## LUM Lumican in Equus caballus

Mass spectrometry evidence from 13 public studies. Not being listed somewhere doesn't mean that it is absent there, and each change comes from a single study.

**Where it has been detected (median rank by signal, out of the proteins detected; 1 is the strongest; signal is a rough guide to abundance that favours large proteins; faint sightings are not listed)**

• superficial digital flexor tendon; rank 2 of 4600 (1 study)
• deep digital flexor tendon; rank 3 of 3900 (1 study)
• common digital extensor tendon; rank 4 of 3800 (1 study)
• articular cartilage; rank 37 of 3000 (1 study)
• dental pulp; rank 25 of 880 (1 study)
• endometrium; rank 58 of 2000 (1 study)
• synovial fluid; rank 54 of 420 (2 studies, 40 to 68)
• blood serum; rank 30 of 110 (1 study)
• right ventricle; rank 210 of 4600 (1 study)
• right atrium; rank 200 of 3900 (2 studies, 170 to 220)
• left atrium; rank 290 of 3100 (3 studies, 120 to 290)
• left ventricle; rank 450 of 3600 (2 studies, 340 to 550)
• myofibroblasts; rank 1700 of 3200 (1 study)

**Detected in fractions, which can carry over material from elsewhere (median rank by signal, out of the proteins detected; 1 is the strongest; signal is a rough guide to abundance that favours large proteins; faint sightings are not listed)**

• co-culture, culture medium; rank 32 of 600 (1 study)
• myofibroblasts, culture medium; rank 44 of 610 (1 study)
• synovial fluid, depleted of abundant proteins; rank 31 of 280 (1 study)
• endometrial mesenchymal stem cells, culture medium; rank 35 of 230 (1 study)
• blood plasma, depleted of abundant proteins; rank 81 of 930 (1 study)
• superficial digital flexor tendon, interfascicular matrix; rank 91 of 370 (1 study)

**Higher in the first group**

• 1-2 years vs 3-6 months [laser-captured tendon fascicles from the superficial digital flexor tendon of horses]: 4.2× (n=4)

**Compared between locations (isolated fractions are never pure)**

• superficial digital flexor tendon vs common digital extensor tendon [Equus caballus]: 1.6× higher (n=19)